**Dsc1 (Desmocollin-1) in Mus musculus**

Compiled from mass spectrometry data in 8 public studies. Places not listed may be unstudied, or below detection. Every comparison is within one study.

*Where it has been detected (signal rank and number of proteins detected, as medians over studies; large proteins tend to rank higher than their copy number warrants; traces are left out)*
  saliva; rank 260 of 2700 (1 study)
  forepaw; rank 360 of 3500 (1 study)
  back skin; rank 440 of 3600 (1 study)
  skin; rank 920 of 2700 (3 studies, 620 to 1200)
  tear fluid; rank 680 of 1100 (1 study)
  ear dermis; rank 1100 of 2000 (1 study)
  back skin dermis; rank 1200 of 1900 (1 study)

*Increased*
  imiquimod with vehicle gel vs vehicle gel only — back skin of adult mice — 1.8x (n=6)

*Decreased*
  4 weeks vs 1 week of age — kidney of C57BL/6J mice — 2.1x (n=10)
  old vs young — back skin of mice — 1.5x (n=4)